**LPI 18:1**

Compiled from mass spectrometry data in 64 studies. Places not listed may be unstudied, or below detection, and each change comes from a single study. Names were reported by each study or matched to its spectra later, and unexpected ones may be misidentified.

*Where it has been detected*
• blood plasma (Homo sapiens) | 15 studies
• liver (Mus musculus) | 6 studies
• blood plasma (Mus musculus) | 5 studies
• blood serum (Homo sapiens) | 4 studies
• heart (Mus musculus) | 3 studies
• blood serum (Mus musculus) | 3 studies
• feces (Mus musculus) | 2 studies
• right ventricle (Rattus norvegicus) | 2 studies
• skeletal muscle (Bos taurus) | 1 study
• MDCK cells (Canis lupus familiaris) | 1 study
• 1771 cells (Canis lupus familiaris) | 1 study
• 17CM98 cells (Canis lupus familiaris) | 1 study
• Abram cells (Canis lupus familiaris) | 1 study
• Angus cells (Canis lupus familiaris) | 1 study
• Bliley cells (Canis lupus familiaris) | 1 study
• C2 cells (Canis lupus familiaris) | 1 study
• CML10C2 cells (Canis lupus familiaris) | 1 study
• CML6M cells (Canis lupus familiaris) | 1 study
• CMT12 cells (Canis lupus familiaris) | 1 study
• CMT27 cells (Canis lupus familiaris) | 1 study
• CTAC cells (Canis lupus familiaris) | 1 study
• D17 cells (Canis lupus familiaris) | 1 study
• DH82 cells (Canis lupus familiaris) | 1 study
• Den-HSA cells (Canis lupus familiaris) | 1 study
• Gracie cells (Canis lupus familiaris) | 1 study
• HMPOS cells (Canis lupus familiaris) | 1 study
• Jones cells (Canis lupus familiaris) | 1 study
• Kinsey cells (Canis lupus familiaris) | 1 study
• McKinley cells (Canis lupus familiaris) | 1 study
• Moresco cells (Canis lupus familiaris) | 1 study
• Nike cells (Canis lupus familiaris) | 1 study
• OS24 cells (Canis lupus familiaris) | 1 study
• OSA8 cells (Canis lupus familiaris) | 1 study
• PARKS cells (Canis lupus familiaris) | 1 study
• SB cells (Canis lupus familiaris) | 1 study
• STSA-1 cells (Canis lupus familiaris) | 1 study
• Tyler1 cells (Canis lupus familiaris) | 1 study
• Tyler2 cells (Canis lupus familiaris) | 1 study
• Yamane cells (Canis lupus familiaris) | 1 study
• skeletal muscle (Danio rerio) | 1 study
• HEK293 cells (Homo sapiens) | 1 study
• brain organoids (Homo sapiens) | 1 study
• fallopian tube epithelial cells (Homo sapiens) | 1 study
• ovarian cancer cells (Homo sapiens) | 1 study
• feces (Homo sapiens) | 1 study
• aortic valve (Homo sapiens) | 1 study
• RCC4 cells (Homo sapiens) | 1 study
• HT-1080 cells (Homo sapiens) | 1 study
• C2C12 cells (Mus musculus) | 1 study
• adrenal gland (Mus musculus) | 1 study
• brain (Mus musculus) | 1 study
• brown adipose tissue (Mus musculus) | 1 study
• kidney (Mus musculus) | 1 study
• small intestine (Mus musculus) | 1 study
• testis (Mus musculus) | 1 study
• white adipose tissue (Mus musculus) | 1 study
• lung (Mus musculus) | 1 study
• epididymal adipose tissue (Mus musculus) | 1 study
• cerebral cortex (Mus musculus) | 1 study
• skeletal muscle (Mus musculus) | 1 study
• blood plasma (Mus musculus with Plasmodium chabaudi) | 1 study
• cortical neurons (Mus musculus) | 1 study
• cecum (Mus musculus with Escherichia coli) | 1 study
• cecum (Mus musculus) | 1 study
• ear skin (Mus musculus) | 1 study
• cultured kidney cells (Mus musculus) | 1 study
• colon contents (Mus musculus) | 1 study
• Neuro2A cells (Mus musculus) | 1 study
• colon mucosa (Mus musculus) | 1 study
• inguinal adipose tissue (Mus musculus) | 1 study
• perigonadal adipose tissue (Mus musculus) | 1 study
• KPC cells (Mus musculus) | 1 study
• stomach contents (Mus musculus) | 1 study
• proximal small intestine contents (Mus musculus) | 1 study
• mid small intestine contents (Mus musculus) | 1 study
• distal small intestine contents (Mus musculus) | 1 study
• colon (Mus musculus) | 1 study
• liver tumor (Mus musculus) | 1 study
• CD8+ T cells (Mus musculus) | 1 study
• blood plasma (Rattus norvegicus) | 1 study
• cultured cells (Trypanosoma brucei brucei) | 1 study

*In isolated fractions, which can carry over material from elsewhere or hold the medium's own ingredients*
• corpus luteum, lipid droplets (Bos taurus) | 1 study
• kidney cortex, mitochondria (Rattus norvegicus) | 1 study

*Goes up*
• tricuspid aortic valve tissue from female patients with fibro-calcific aortic valve disease; calcific vs mildly diseased section: 3-fold (n=6)
• tricuspid aortic valve tissue from male patients with fibro-calcific aortic valve disease; calcific vs mildly diseased section: 2.3-fold (n=8)
• bicuspid aortic valve tissue from female patients with fibro-calcific aortic valve disease; fibrotic vs mildly diseased section: 4.5-fold (n=4)
• blood plasma of adult male FVB/N mice; swim training (4 weeks) vs non-swimming: 1.6-fold (n=6)
• plasma of female mice with experimental autoimmune encephalomyelitis; lauric acid-rich diet vs normal chow, both with vehicle: 5.1-fold (n=9)
• serum of adult male C57BL/6J mice; offspring high-fat diet vs control diet, mothers on control diet: 2-fold (n=7)
• brown adipose tissue of 8-10 week old male C57BL/6J mice; Fads2 knockout vs wild type: 2.7-fold (n=3)
• luminal contents of the cecum of C57BL/6 mice; amoxicillin vs vehicle: 4-fold (n=6)
• liver of 8-10 week old male C57BL/6J mice; Fads2 knockout vs wild type: 2.6-fold (n=3)
• liver of adult mice with floxed Gclc treated with tamoxifen; Gclc knockout vs wild type, both treated with tamoxifen: 3-fold (n=4)
• testis of 8-10 week old male C57BL/6J mice; Fads2 knockout vs wild type: 1.8-fold (n=3)

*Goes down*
• activated splenic naive CD8+ T cells from male C57BL/6J mice, cultured with anti-CD3, anti-CD28 and IL-2 for 24 h; G6pd knockout vs G6pd control: 82-fold (n=3)
• hearts of adult male C57BL/6J mice; cardiomyocyte-specific Pla2g6 knockout vs wild type, both after transverse aortic constriction: 1.6-fold (n=5)
• postmortem superior parietal white matter of human brain; FTD with GRN mutation vs controls: 2.3-fold (n=6)